Arabidopsis thaliana Temperature-induced lipocalin-1 (TIL) [Q9FGT8]

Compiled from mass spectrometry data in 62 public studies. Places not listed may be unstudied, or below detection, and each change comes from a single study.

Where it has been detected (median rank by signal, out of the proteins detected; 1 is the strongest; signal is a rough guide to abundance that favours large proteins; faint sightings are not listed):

- dry seed: no. 93 of 2800 (1 study)
- leaf trichomes: no. 57 of 940 (1 study)
- cell suspension culture: no. 150 of 4800 (1 study)
- seed: no. 110 of 1400 (3 studies, 96 to 140)
- cultured cells: no. 410 of 3500 (3 studies, 180 to 720)
- root: no. 960 of 5700 (6 studies, 530 to 1400)
- seedling: no. 820 of 3900 (18 studies, middle half 430 to 1000)
- leaf: no. 670 of 2600 (14 studies, middle half 430 to 890)
- rosette: no. 1000 of 4600 (2 studies, 860 to 1200)
- leaf epidermis: no. 950 of 3700 (1 study)
- shoot: no. 1100 of 4400 (5 studies, 770 to 1400)
- whole plant: no. 1200 of 4600 (5 studies, 590 to 1800)
- leaf epidermis (Arabidopsis thaliana with Fusarium graminearum): no. 1100 of 3600 (1 study)
- mature pollen: no. 1300 of 3700 (1 study)
- seedling (Arabidopsis thaliana with Actinacidiphila cocklensis): no. 1500 of 2400 (1 study)
- seedling (Arabidopsis thaliana with Actinacidiphila bryophytorum): no. 1500 of 2400 (1 study)

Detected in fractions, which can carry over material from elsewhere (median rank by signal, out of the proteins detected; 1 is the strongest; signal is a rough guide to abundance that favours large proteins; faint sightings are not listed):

- seed, monosomes: no. 250 of 6300 (1 study)
- chloroplasts: no. 310 of 3700 (1 study)
- hypocotyl, membranes: no. 220 of 910 (1 study)
- cultured cells, clathrin-coated vesicles: no. 470 of 3400 (1 study)
- seed, polysomes: no. 870 of 5300 (1 study)
- leaf, thylakoid membranes: no. 590 of 2000 (1 study)
- cell suspension culture, soluble fraction: no. 1000 of 6000 (1 study)

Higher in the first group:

- iron deficiency vs control — rosette leaves of hydroponically grown Arabidopsis thaliana Col-0 plants — 1.6-fold (n=4)
- simultaneous copper and iron deficiency vs control — rosette leaves of hydroponically grown Arabidopsis thaliana Col-0 plants — 2.2-fold (n=4)
- gun1-101 clpc1 double mutant (20 days) vs wild type (11 days) — seedlings of Arabidopsis thaliana Col-0 — 2.3-fold (n=3)
- var1-1 mutant vs wild type, under cold stress at 12 °C — whole Arabidopsis thaliana plants — 2.2-fold (n=3)
- carbon starvation vs control with carbon — Arabidopsis thaliana Col-0 plants — 1.7-fold (n=4)
- nitrogen starvation vs control with nitrogen, in atg5 knockout — Arabidopsis thaliana plants — 2.1-fold (n=4)
- nitrogen starvation vs control with nitrogen, in atg7 knockout — Arabidopsis thaliana plants — 2.5-fold (n=4)
- nitrogen starvation vs control with nitrogen, in atg8 nine-gene mutant — Arabidopsis thaliana plants — 2.1-fold (n=4)

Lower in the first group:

- phosphate vs phosphate-starved — Arabidopsis thaliana suspension cell cultures — 1.5-fold (n=4)
- phosphite vs phosphate-starved — Arabidopsis thaliana suspension cell cultures — 1.6-fold (n=4)
- 48 h vs 26 h after imbibition — seeds of Arabidopsis thaliana Col-0 — 2.3-fold (n=3)
- 48 h white light vs 0 h (etiolated) — whole seedlings of Arabidopsis thaliana Col-0 grown 3 days in the dark — 1.8-fold (n=3)
- 72 h white light vs 0 h (etiolated) — whole seedlings of Arabidopsis thaliana Col-0 grown 3 days in the dark — 1.9-fold (n=3)
- 96 h white light vs 0 h (etiolated) — whole seedlings of Arabidopsis thaliana Col-0 grown 3 days in the dark — 2.3-fold (n=3)

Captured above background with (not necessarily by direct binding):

- ACINUS-VENUS-TurboID pull-down vs YFP-TurboID control pull-down — anti-GFP pull-downs from total extracts of 10-day-old Arabidopsis thaliana seedlings — 2.4-fold (n=3)

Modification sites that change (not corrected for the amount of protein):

- K139 ubiquitination (K-ε-GG) (Q9FGT8): dexamethasone (10 µM, 6 h, VND7 induction) vs mock, in VND7-VP16-GR line — 10-day-old Arabidopsis thaliana seedlings — 1.5-fold lower (n=4)
- K157 ubiquitination (K-ε-GG) (Q9FGT8): dexamethasone (10 µM, 6 h, VND7 induction) vs mock, in VND7-VP16-GR line — 10-day-old Arabidopsis thaliana seedlings — 2.9-fold higher (n=4)